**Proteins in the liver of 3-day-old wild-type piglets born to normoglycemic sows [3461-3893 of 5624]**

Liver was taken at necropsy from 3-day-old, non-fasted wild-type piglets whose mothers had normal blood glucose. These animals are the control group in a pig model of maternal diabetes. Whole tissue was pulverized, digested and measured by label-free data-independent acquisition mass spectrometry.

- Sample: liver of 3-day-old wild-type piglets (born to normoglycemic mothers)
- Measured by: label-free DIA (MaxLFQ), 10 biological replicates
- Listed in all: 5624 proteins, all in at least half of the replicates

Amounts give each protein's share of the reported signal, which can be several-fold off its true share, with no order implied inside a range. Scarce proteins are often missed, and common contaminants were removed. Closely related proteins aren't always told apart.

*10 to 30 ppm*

| symbol | protein |
| --- | --- |
| AAK1 | AP2-associated protein kinase 1 |
| ABCB10 | Uncharacterized protein |
| ABHD12 | 2-arachidonoylglycerol hydrolase ABHD12 |
| ACCS | 1-aminocyclopropane-1-carboxylate synthase-like protein 1 |
| ACMSD | 2-amino-3-carboxymuconate-6-semialdehyde decarboxylase |
| ACOT7 | Acyl-CoA thioesterase 7 |
| ACP5 | Tartrate-resistant acid phosphatase type 5 |
| ACSM3 | Acyl-CoA synthetase medium chain family member 3 |
| ACTR1B | Actin related protein 1B |
| ADO | 2-aminoethanethiol (Cysteamine) dioxygenase |
| AGMO | Alkylglycerol monooxygenase |
| AGPAT1 | 1-acyl-sn-glycerol-3-phosphate acyltransferase |
| AKAP12 | A-kinase anchoring protein 12 |
| AKAP7 | A-kinase anchoring protein 7 |
| AKAP8 | A-kinase anchoring protein 8 |
| AKAP9 | A-kinase anchoring protein 9 |
| AMFR | Autocrine motility factor receptor |
| AMPD3 | AMP deaminase |
| ANKMY2 | Ankyrin repeat and MYND domain containing 2 |
| ANO10 | Anoctamin |
| ANO6 | Anoctamin |
| ANXA13 | Annexin |
| ApoN | Ovarian and testicular apolipoprotein N |
| APOR | Apolipoprotein R |
| AQR | RNA helicase aquarius |
| ARFGEF1 | ADP ribosylation factor guanine nucleotide exchange factor 1 |
| ARHGAP17 | Rho GTPase activating protein 17 |
| ARHGAP25 | Rho GTPase activating protein 25 |
| ARHGAP29 | Rho GTPase activating protein 29 |
| ARHGEF2 | Rho guanine nucleotide exchange factor 2 |
| ARL2BP | ADP-ribosylation factor-like protein 2-binding protein |
| ARMH3 | Armadillo like helical domain containing 3 |
| ARSB | Arylsulfatase B |
| ASH2L | ASH2 like, histone lysine methyltransferase complex subunit |
| ATG4B | Cysteine protease |
| ATP6V0A2 | V-type proton ATPase subunit a |
| ATP6V1D | V-type proton ATPase subunit D |
| ATPAF1 | ATP synthase mitochondrial F1 complex assembly factor 1 |
| AVEN | Uncharacterized protein |
| B3GLCT | Beta 3-glucosyltransferase |
| BAG5 | BAG cochaperone 5 |
| BAIAP2L1 | BAR/IMD domain containing adaptor protein 2 like 1 |
| BCAM | Basal cell adhesion molecule |
| BHLHA15 | Basic helix-loop-helix family member a15 |
| BIRC6 | Baculoviral IAP repeat containing 6 |
| BPNT2 | Golgi-resident adenosine 3',5'-bisphosphate 3'-phosphatase |
| BSDC1 | BSD domain containing 1 |
| BYSL | Uncharacterized protein |
| C15H2orf76 | Chromosome 15 C2orf76 homolog |
| C2H1orf35 | Chromosome 2 C1orf35 homolog |
| C5H12orf57 | Protein C10 |
| C6H1orf122 | Chromosome 6 C1orf122 homolog |
| C6H1orf50 | Chromosome 6 C1orf50 homolog |
| C8A | Complement C8 alpha chain |
| C8B | Complement component 8 subunit beta |
| CADM1 | Cell adhesion molecule 1 |
| CANT1 | Calcium activated nucleotidase 1 |
| CARM1 | Coactivator-associated arginine methyltransferase 1 |
| CASKIN2 | CASK interacting protein 2 |
| CC2D1A | Coiled-coil and C2 domain containing 1A |
| CCDC127 | Coiled-coil domain-containing protein 127 |
| CCDC43 | Coiled-coil domain-containing protein 43 |
| CD177 | CD177 molecule |
| CDC73 | Cell division cycle 73 |
| CDKAL1 | CDK5 regulatory subunit-associated protein 1-like 1 |
| CEBPB | CCAAT/enhancer-binding protein |
| CFAP20 | Cilia-and flagella-associated protein 20 |
| CGGBP1 | CGG triplet repeat-binding protein 1 |
| CHST13 | Carbohydrate sulfotransferase |
| CKM | Creatine kinase M-type |
| CLASP1 | Cytoplasmic linker associated protein 1 |
| CLASP2 | Cytoplasmic linker associated protein 2 |
| CLPTM1L | CLPTM1 like |
| CNOT10 | CCR4-NOT transcription complex subunit 10 |
| COLEC10 | Collectin subfamily member 10 |
| COPS7B | COP9 signalosome subunit 7B |
| COX15 | Cytochrome c oxidase assembly homolog COX15 |
| CRYZL1 | Crystallin zeta like 1 |
| CSNK2A2 | Casein kinase 2 alpha 2 |
| CSRP2 | Uncharacterized protein |
| CST3 | Cystatin C |
| CSTF2T | Cleavage stimulation factor subunit 2 tau variant |
| CTDSP1 | CTD small phosphatase 1 |
| CUL4A | Cullin 4A |
| CYGB | Cytoglobin |
| CYP39A1 | Uncharacterized protein |
| CYP4V2 | Uncharacterized protein |
| DAPK1 | Non-specific serine/threonine protein kinase |
| DCAF7 | DDB1 and CUL4 associated factor 7 |
| DDX56 | RNA helicase |
| DEPTOR | DEP domain-containing mTOR-interacting protein isoform 1 |
| DFFA | DNA fragmentation factor subunit alpha |
| DGKZ | Diacylglycerol kinase |
| DHX36 | RNA helicase |
| DICER1 | Endoribonuclease Dicer |
| DIP2B | Disco interacting protein 2 homolog B |
| DNAAF10 | WD repeat domain 92 |
| DOCK7 | Dedicator of cytokinesis 7 |
| DPCD | Protein DPCD |
| DPH2 | 2-(3-amino-3-carboxypropyl)histidine synthase subunit 2 |
| DPYSL3 | Dihydropyrimidinase like 3 |
| DTD1 | D-aminoacyl-tRNA deacylase |
| DUSP23 | Dual specificity phosphatase 23 |
| DUSP9 | Dual specificity protein phosphatase |
| DYM | Dymeclin |
| ECSIT | Evolutionarily conserved signaling intermediate in Toll pathway, mitochondrial |
| EFEMP1 | Uncharacterized protein |
| EFL1 | Elongation factor like GTPase 1 |
| EFNB1 | Ephrin B1 |
| EGLN1 | Egl-9 family hypoxia inducible factor 1 |
| EIF4G3 | Eukaryotic translation initiation factor 4 gamma 3 |
| ELAC2 | ElaC homolog protein 2 |
| ELANE | Elastase, neutrophil expressed |
| ELOA | Elongin-A |
| ELOVL1 | Elongation of very long chain fatty acids protein 1 |
| ELOVL2 | Elongation of very long chain fatty acids protein 2 |
| EML2 | EMAP like 2 |
| ENAH | WH1 domain-containing protein |
| ENPP6 | Glycerophosphocholine cholinephosphodiesterase ENPP6 |
| EPS15L1 | Epidermal growth factor receptor pathway substrate 15 like 1 |
| EPS8 | Epidermal growth factor receptor pathway substrate 8 |
| ERGIC2 | ERGIC and golgi 2 |
| ESAM | Endothelial cell adhesion molecule |
| ESF1 | ESF1 nucleolar pre-rRNA processing protein homolog |
| ETFRF1 | Electron transfer flavoprotein regulatory factor 1 |
| EXOSC10 | Exosome component 10 |
| EXOSC8 | Ribosomal RNA-processing protein 43 |
| EXOSC9 | Exosome complex component RRP45 |
| F13B | Coagulation factor XIII B chain |
| FAM120C | Family with sequence similarity 120C |
| FAM169A | Family with sequence similarity 169 member A |
| FAM241B | Family with sequence similarity 241 member B |
| FARS2 | Phenylalanyl-tRNA synthetase |
| FCHO2 | F-BAR domain only protein 2 |
| FNBP1L | Formin-binding protein 1-like |
| FTO | Alpha-ketoglutarate-dependent dioxygenase FTO |
| FUT8 | Alpha-(1,6)-fucosyltransferase |
| FXR2 | Uncharacterized protein |
| FYCO1 | FYVE and coiled-coil domain autophagy adaptor 1 |
| GATD1 | Glutamine amidotransferase like class 1 domain containing 1 |
| GCGR | Glucagon receptor |
| GEMIN4 | Gem nuclear organelle associated protein 4 |
| GFER | Sulfhydryl oxidase |
| GFM2 | Ribosome-releasing factor 2, mitochondrial |
| GGA1 | ADP-ribosylation factor-binding protein GGA1 isoform 1 |
| GGA2 | Golgi associated, gamma adaptin ear containing, ARF binding protein 2 |
| GIPC2 | GIPC PDZ domain containing family member 2 |
| GLT8D1 | Glycosyltransferase 8 domain containing 1 |
| GNL3 | Guanine nucleotide-binding protein-like 3 |
| GOLGA1 | Golgin A1 |
| GOLGA3 | Golgin A3 |
| GOLGA4 | Golgin A4 |
| GOLPH3 | Golgi phosphoprotein 3 |
| GOLPH3L | Golgi phosphoprotein 3 like |
| GPX3 | Glutathione peroxidase |
| GRB14 | Growth factor receptor bound protein 14 |
| GRK2 | G protein-coupled receptor kinase |
| GSKIP | DUF727 domain-containing protein |
| GTPBP1 | GTP-binding protein 1 |
| GYS1 | Glycogen [starch] synthase |
| HDDC3 | HD domain containing 3 |
| HDGFL3 | PWWP domain-containing protein |
| HDHD2 | Haloacid dehalogenase like hydrolase domain containing 2 |
| HEBP2 | Uncharacterized protein |
| HECTD1 | HECT-type E3 ubiquitin transferase |
| HEXIM1 | Uncharacterized protein |
| HIF1AN | Hypoxia inducible factor 1 subunit alpha inhibitor |
| HIP1 | Huntingtin interacting protein 1 |
| HOOK3 | Hook microtubule tethering protein 3 |
| HPCAL1 | Hippocalcin-like protein 1 |
| HSPA12B | Uncharacterized protein |
| HTT | Huntingtin |
| IFI44L | Interferon induced protein 44 like |
| IL33 | Interleukin-33 |
| IMP4 | IMP U3 small nucleolar ribonucleoprotein 4 |
| IMPA2 | Inositol-1-monophosphatase |
| INSR | Tyrosine-protein kinase receptor |
| INTS8 | Integrator complex subunit 8 |
| IPO11 | Importin 11 |
| IPO8 | Importin 8 |
| IRGQ | Immunity related GTPase Q |
| ITPR2 | Inositol 1,4,5-trisphosphate receptor |
| JAM3 | Junctional adhesion molecule 3 |
| KANK1 | Uncharacterized protein |
| KIAA0319L | KIAA0319 like |
| KIF1C | Kinesin family member 1C |
| KLC4 | Kinesin light chain |
| KLHDC4 | Kelch domain containing 4 |
| KPNA3 | Importin subunit alpha |
| KRT7 | Keratin 7 |
| LDAH | Lipid droplet-associated hydrolase |
| LEMD2 | LEM domain nuclear envelope protein 2 |
| LGALS8 | Galectin |
| LGALSL | Galectin |
| LIG1 | DNA ligase |
| LOC100512873 | Antileukoproteinase |
| LOC100517129 | Nuclear autoantigen Sp-100 |
| LOC100519130 | M20_dimer domain-containing protein |
| LOC110255291 | MFS domain-containing protein |
| LOC110261221 | Cytochrome P450 2J2 |
| LRRC57 | Leucine-rich repeat-containing protein 57 |
| LTN1 | E3 ubiquitin-protein ligase listerin |
| LUC7L | LUC7 like |
| LYRM4 | Uncharacterized protein |
| LYSMD2 | LysM domain containing 2 |
| MAN1C1 | alpha-1,2-Mannosidase |
| MAP4K4 | Mitogen-activated protein kinase kinase kinase kinase 4 |
| MAP7 | Microtubule associated protein 7 |
| MAPKAPK3 | MAPK activated protein kinase 3 |
| MARS2 | Methionine--tRNA ligase |
| MDC1 | Mediator of DNA damage checkpoint protein 1 |
| MET | Hepatocyte growth factor receptor |
| MFAP1 | Microfibril associated protein 1 |
| MFAP5 | Microfibril associated protein 5 |
| MFF | Mitochondrial fission factor |
| MFSD10 | Major facilitator superfamily domain containing 10 |
| MMGT1 | Membrane magnesium transporter |
| MMS19 | MMS19 nucleotide excision repair protein |
| MOB3A | MOB kinase activator 3A |
| MPRIP | Myosin phosphatase Rho interacting protein |
| MRM3 | Mitochondrial rRNA methyltransferase 3 |
| MRPL16 | 39S ribosomal protein L16, mitochondrial |
| MRPL43 | 39S ribosomal protein L43, mitochondrial isoform X2 |
| MRPL44 | 39S ribosomal protein L44, mitochondrial |
| MRPS34 | Mitochondrial ribosomal protein S34 |
| MRPS35 | MRP-S28 domain-containing protein |
| MSRB2 | Peptide-methionine (R)-S-oxide reductase |
| MTARC1 | Mitochondrial amidoxime-reducing component 1 |
| MTOR | Serine/threonine-protein kinase mTOR |
| MTSS1 | MTSS I-BAR domain containing 1 |
| MX2 | Interferon-induced GTP-binding protein Mx2 |
| MYO1D | Myosin ID |
| MYO1E | Myosin IE |
| NCK2 | Cytoplasmic protein |
| NDC1 | Nucleoporin NDC1 |
| NDUFAF4 | NADH dehydrogenase [ubiquinone] 1 alpha subcomplex assembly factor 4 |
| NECTIN1 | Nectin-1 |
| NECTIN2 | Nectin cell adhesion molecule 2 |
| NELFB | Negative elongation factor complex member B |
| NEMF | Nuclear export mediator factor |
| NGEF | Neuronal guanine nucleotide exchange factor |
| NIBAN2 | Niban apoptosis regulator 2 |
| NLRX1 | NLR family member X1 isoform X1 |
| NOC2L | Nucleolar complex protein 2 homolog |
| NOL4L | COMM domain-containing protein 7 isoform X3 |
| NOP2 | SAM_MT_RSMB_NOP domain-containing protein |
| NOSIP | Nitric oxide synthase-interacting protein |
| NPM3 | Nucleophosmin/nucleoplasmin 3 |
| NR3C1 | Glucocorticoid receptor |
| NUDT1 | Nudix hydrolase 1 |
| NUMBL | PID domain-containing protein |
| NUP43 | Nucleoporin 43 |
| NUP50 | Nucleoporin 50 |
| NUP54 | Nucleoporin 54 |
| NUP58 | Nucleoporin 58 |
| OCLN | Occludin |
| OGFOD3 | 2-oxoglutarate and iron dependent oxygenase domain containing 3 |
| OSTM1 | Osteoclastogenesis associated transmembrane protein 1 |
| OTUD4 | Ubiquitinyl hydrolase 1 |
| OXA1L | OXA1L mitochondrial inner membrane protein |
| P3H1 | Procollagen-proline 3-dioxygenase |
| PAF1 | RNA polymerase II-associated factor 1 homolog |
| PAK1IP1 | PAK1 interacting protein 1 |
| PAPSS1 | 3'-phosphoadenosine-5'-phosphosulfate synthase |
| PARD3 | Par-3 family cell polarity regulator |
| PARL | Rhomboid domain-containing protein |
| PCDHGA4 | Uncharacterized protein |
| PDPR | Pyruvate dehydrogenase phosphatase regulatory subunit |
| PELP1 | Proline, glutamate and leucine rich protein 1 |
| PEX1 | Peroxin-1 |
| PEX16 | Peroxisomal membrane protein PEX16 |
| PFKP | ATP-dependent 6-phosphofructokinase |
| PGGT1B | Geranylgeranyl transferase type I subunit beta |
| PGLYRP1 | Peptidoglycan-recognition protein |
| PHLDB2 | Pleckstrin homology like domain family B member 2 |
| PIGT | Phosphatidylinositol glycan anchor biosynthesis class T |
| PIK3C3 | Phosphatidylinositol 3-kinase catalytic subunit type 3 |
| PKN1 | Protein kinase C |
| PLA2G4A | Phospholipase A2 |
| PLCB3 | 1-phosphatidylinositol 4,5-bisphosphate phosphodiesterase |
| PLCG2 | 1-phosphatidylinositol 4,5-bisphosphate phosphodiesterase gamma |
| PLEKHA7 | Pleckstrin homology domain containing A7 |
| PLK4 | Uncharacterized protein |
| PLPP6 | Phospholipid phosphatase 6 |
| POLD3 | DNA polymerase delta subunit 3 |
| POLR2G | DNA-directed RNA polymerase II subunit RPB7 |
| POLR2H | DNA-directed RNA polymerases I, II, and III subunit RPABC3 |
| POLR2I | DNA-directed RNA polymerase II subunit RPB9 |
| PPFIA1 | PTPRF interacting protein alpha 1 |
| PPP1R10 | Serine/threonine-protein phosphatase 1 regulatory subunit 10 |
| PPP6R1 | Protein phosphatase 6 regulatory subunit 1 |
| PPP6R2 | Protein phosphatase 6 regulatory subunit 2 |
| PRKRA | Protein activator of interferon induced protein kinase EIF2AK2 |
| PROX1 | Prospero homeobox 1 |
| PRPF4B | PRP4 pre-mRNA-processing factor 4 homolog |
| PRRC2A | Proline rich coiled-coil 2A |
| PRTN3 | Proteinase 3 |
| PSEN2 | Presenilin-2 |
| PSME4 | Proteasome activator complex subunit 4 |
| PSMG4 | Uncharacterized protein |
| PTAR1 | Protein prenyltransferase alpha subunit repeat containing 1 |
| PTBP3 | Polypyrimidine tract binding protein 3 |
| PTPMT1 | Protein tyrosine phosphatase mitochondrial 1 |
| PUS1 | Pseudouridine synthase 1 |
| QSOX2 | Sulfhydryl oxidase |
| RAB17 | RAB17, member RAS oncogene family |
| RAB34 | Ras-related protein Rab-34 |
| RAB40B | Uncharacterized protein |
| RABGEF1 | Uncharacterized protein |
| RANBP17 | RAN binding protein 17 |
| RBM26 | RNA binding motif protein 26 |
| RBM7 | RNA-binding protein 7 isoform b |
| RBPMS | RNA binding protein, mRNA processing factor |
| RDH14 | Retinol dehydrogenase 14 |
| RECK | Reversion inducing cysteine rich protein with kazal motifs |
| RECQL | ATP-dependent DNA helicase |
| RENBP | N-acylglucosamine 2-epimerase |
| RETREG2 | Reticulophagy regulator family member 2 |
| RHPN2 | Rhophilin Rho GTPase binding protein 2 |
| RING1 | E3 ubiquitin-protein ligase RING1 |
| RIPK1 | Receptor interacting serine/threonine kinase 1 |
| RMDN2 | Regulator of microtubule dynamics 2 |
| RNF20 | E3 ubiquitin protein ligase |
| ROBO2 | Uncharacterized protein |
| RPAP3 | RNA polymerase II associated protein 3 |
| RPP30 | Ribonuclease P/MRP subunit p30 |
| RPS6KB1 | Ribosomal protein S6 kinase |
| RPS6KB2 | Ribosomal protein S6 kinase B2 |
| RRAS2 | Uncharacterized protein |
| RRP1 | Ribosomal RNA processing 1 |
| RRP12 | Ribosomal RNA processing 12 homolog |
| RSRC2 | Arginine and serine rich coiled-coil 2 |
| RUFY3 | Protein RUFY3 isoform 1 |
| RUSF1 | RUS family member 1 |
| RWDD4 | RWD domain containing 4 |
| SAAL1 | Uncharacterized protein |
| SART3 | Spliceosome associated factor 3, U4/U6 recycling protein |
| SCAF8 | SR-related CTD associated factor 8 |
| SCRN3 | Secernin 3 |
| SELENOI | Selenoprotein I |
| SH3PXD2B | SH3 and PX domains 2B |
| SHOC2 | Leucine-rich repeat protein SHOC-2 |
| SIL1 | Nucleotide exchange factor SIL1 |
| SLC10A3 | Ubiquitin-like protein 4A |
| SLC11A2 | Natural resistance-associated macrophage protein 1 |
| SLC20A2 | Phosphate transporter |
| SLC25A12 | Solute carrier family 25 member 12 |
| SLC25A42 | Uncharacterized protein |
| SLC30A10 | Solute carrier family 30 member 10 |
| SLC35B1 | Solute carrier family 35 member B1 |
| SLC43A2 | L-type amino acid transporter 4 |
| SLC44A1 | Solute carrier family 44 member 1 |
| SMARCE1 | SWI/SNF related, matrix associated, actin dependent regulator of chromatin, subfamily e, member 1 |
| SMPD3 | Sphingomyelin phosphodiesterase |
| SMPDL3B | Sphingomyelin phosphodiesterase acid like 3B |
| SNX24 | Sorting nexin 24 |
| SPART | Spartin |
| SPC24 | Kinetochore protein Spc24 |
| SPTLC2 | Serine palmitoyltransferase long chain base subunit 2 |
| SQLE | Squalene monooxygenase |
| SRP19 | Signal recognition particle 19 |
| STAM2 | Signal transducing adaptor molecule 2 |
| STAMBP | STAM binding protein |
| STRN3 | Striatin 3 |
| SULT1B1 | Sulfotransferase |
| SUMF1 | Sulfatase modifying factor 1 |
| TAP1 | Transporter 1, ATP binding cassette subfamily B member |
| TBC1D9B | TBC1 domain family member 9B |
| TBL1X | F-box-like/WD repeat-containing protein TBL1X isoform a |
| TBL1XR1 | TBL1X receptor 1 |
| TBL3 | Transducin beta like 3 |
| TENT4B | Terminal nucleotidyltransferase 4B |
| THBS4 | Thrombospondin 4 |
| THOC3 | THO complex 3 |
| THOC6 | THO complex 6 |
| THY1 | Thy-1 antigen |
| TIMM10B | Mitochondrial import inner membrane translocase subunit Tim10 B |
| TLN2 | Uncharacterized protein |
| TMCC3 | Transmembrane and coiled-coil domain family 3 |
| TMEM106B | Uncharacterized protein |
| TMPRSS6 | Transmembrane serine protease 6 |
| TP53I11 | Tumor protein p53-inducible protein 11 |
| TRABD | TraB domain containing |
| TRAM1 | Translocation associated membrane protein 1 |
| TRAPPC12 | Trafficking protein particle complex 12 |
| TRAPPC6B | Trafficking protein particle complex 6B |
| TRMT10A | RNA (guanine-9-)-methyltransferase domain-containing protein 2 |
| TRMT10C | Mitochondrial ribonuclease P protein 1 |
| TSR1 | TSR1 ribosome maturation factor |
| TSTD1 | Thiosulfate sulfurtransferase like domain containing 1 |
| TTC27 | Tetratricopeptide repeat protein 27 |
| TTC39C | Tetratricopeptide repeat domain 39C |
| TUBGCP2 | Gamma-tubulin complex component |
| TXLNG | Gamma-taxilin isoform 1 |
| UBAP2 | Ubiquitin associated protein 2 |
| UBE2F | UBC core domain-containing protein |
| UBE3C | HECT-type E3 ubiquitin transferase |
| UBE4A | Ubiquitination factor E4A |
| UBR2 | E3 ubiquitin-protein ligase |
| UBXN7 | UBX domain-containing protein |
| UCK1 | Uridine-cytidine kinase |
| UNC93B1 | Unc-93 homolog B1, TLR signaling regulator |
| USP40 | Ubiquitin specific peptidase 40 |
| VAMP7 | Vesicle associated membrane protein 7 |
| VCPIP1 | Ubiquitinyl hydrolase 1 |
| VPS11 | Vacuolar protein sorting-associated protein 11 homolog |
| VPS16 | Vacuolar protein sorting-associated protein 16 homolog |
| VPS52 | Vacuolar protein sorting-associated protein 52 homolog |
| WARS2 | Tryptophanyl-tRNA synthetase |
| WASHC4 | WASH complex subunit 4 |
| WASHC5 | WASH complex subunit 5 |
| WDR13 | WD repeat domain 13 |
| WDR3 | WD repeat domain 3 |
| WDR33 | Pre-mRNA 3' end processing protein WDR33 isoform X1 |
| WDR36 | WD repeat domain 36 |
| WDR4 | tRNA (guanine-N(7)-)-methyltransferase non-catalytic subunit WDR4 |
| WDR43 | WD repeat-containing protein 43 |
| WDR55 | WD repeat-containing protein 55 |
| WDR73 | WD repeat domain 73 |
| WDR82 | WD repeat domain 82 |
| WDR91 | WD repeat-containing protein 91 |
| WIPI2 | WD repeat domain phosphoinositide-interacting protein 2 |
| XIAP | RING-type domain-containing protein |
| YDJC | Carbohydrate deacetylase |
| YIPF5 | Yip1 domain family member 5 |
| YLPM1 | YLP motif containing 1 |
| YTHDC1 | YTH domain containing 1 |
| YTHDF2 | YTH N6-methyladenosine RNA binding protein 2 |
| ZC3H14 | Zinc finger CCCH domain-containing protein 14 |
| ZC3H18 | Zinc finger CCCH domain-containing protein 18 isoform X1 |
| ZDHHC5 | Palmitoyltransferase |
| ZMAT2 | Zinc finger matrin-type 2 |
| ZNRF2 | Zinc and ring finger 2 |